## IGF2BP3, Insulin-like growth factor 2 mRNA-binding protein 3 in Gallus gallus [Q5ZLP8]

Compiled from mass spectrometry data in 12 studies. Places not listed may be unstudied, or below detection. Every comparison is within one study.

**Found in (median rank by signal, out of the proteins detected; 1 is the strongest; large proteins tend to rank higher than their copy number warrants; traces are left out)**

* midbrain: no. 140 of 5800 (1 study)
* chondrogenic micromass culture: no. 180 of 5900 (1 study)
* bursa of Fabricius (Gallus gallus with Reticuloendotheliosis virus): no. 200 of 5600 (1 study)
* DT40 cells: no. 540 of 5100 (2 studies, 160 to 920)
* egg tooth: no. 370 of 1400 (1 study)
* skeletal muscle: no. 320 of 1000 (1 study)
* upper beak epithelium: no. 450 of 1500 (1 study)
* liver: no. 920 of 3300 (2 studies, 260 to 1600)
* brain: no. 1300 of 6300 (1 study)
* DF-1 cells: no. 1200 of 2800 (1 study)
* embryonic fibroblasts: no. 1100 of 2300 (1 study)
* DF-1 cells (Gallus gallus with Infectious bursal disease virus): no. 1300 of 2900 (1 study)

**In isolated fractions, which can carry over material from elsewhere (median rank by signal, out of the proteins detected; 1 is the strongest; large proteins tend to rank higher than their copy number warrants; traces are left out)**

* DT40 cells, chromatin: no. 810 of 4200 (1 study)

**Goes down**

* day 15 vs day 1 of chondrogenic culture, in chondrogenic micromass cultures from chicken embryonic limb bud chondroprogenitor cells: 4.6x (n=3)
* day 6 vs day 1 of chondrogenic culture, in chondrogenic micromass cultures from chicken embryonic limb bud chondroprogenitor cells: 4x (n=3)

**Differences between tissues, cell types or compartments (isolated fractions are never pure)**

* migrasomes (collagen) vs cell body, in Gallus gallus embryo cells: 1.5x lower (n=3)
* migrasomes (trypsin) vs cell body, in Gallus gallus embryo cells: 1.6x lower (n=2)